Proteins co-immunoprecipitated with p62/SQSTM1 from livers of PiZ mice with and without p62/SQSTM1

p62/SQSTM1 is an autophagy receptor that binds ubiquitinated cargo and also binds KEAP1, the repressor of NRF2. In livers of PiZ mice, which express the misfolding human Z alpha-1 antitrypsin, p62/SQSTM1 accumulates around globules of the mutant protein. Receptors of this kind are usually thought to help clear aggregates, but in this study deleting p62/SQSTM1 reduced Z alpha-1 antitrypsin globules and polymers, so here it appears to aggravate the accumulation. Liver lysates from PiZ mice and from PiZ mice lacking p62/SQSTM1 were immunoprecipitated with an anti-p62/SQSTM1 antibody. The knockout precipitates show what the antibody and beads capture when the bait is missing.

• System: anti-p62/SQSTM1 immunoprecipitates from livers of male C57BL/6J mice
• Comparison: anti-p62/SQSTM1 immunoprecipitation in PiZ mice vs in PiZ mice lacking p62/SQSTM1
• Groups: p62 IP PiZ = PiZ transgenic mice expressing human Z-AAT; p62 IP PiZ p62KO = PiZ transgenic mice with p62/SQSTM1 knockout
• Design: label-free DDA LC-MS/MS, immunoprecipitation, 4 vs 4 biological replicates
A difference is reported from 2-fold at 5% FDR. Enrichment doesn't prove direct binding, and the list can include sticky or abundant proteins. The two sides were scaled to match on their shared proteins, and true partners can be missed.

Of 310 proteins compared, 11 were enriched.

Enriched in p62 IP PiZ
Serpina1c: 39-fold, 4/4 agree.

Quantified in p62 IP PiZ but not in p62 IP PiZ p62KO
Sqstm1: 4/4 replicates; Nipsnap2: 4/4 replicates; Nbr1: 4/4 replicates; Clint1: 4/4 replicates; Ndufa4: 4/4 replicates; Cyp2c29: 4/4 replicates; Ces3a: 4/4 replicates; Acaa1b: 4/4 replicates; Epn1: 4/4 replicates; Hsd17b12: 4/4 replicates.

p62/SQSTM1 itself was detected only in precipitates from mice that express it, as was its fellow autophagy receptor NBR1, which is known to bind it. An alpha-1 antitrypsin paralog (Serpina1c) is strongly enriched; because the searched database was mouse-only, this signal may partly reflect peptides shared with the human Z protein. Clathrin adaptors (epsin-1, clathrin interactor 1) are also enriched.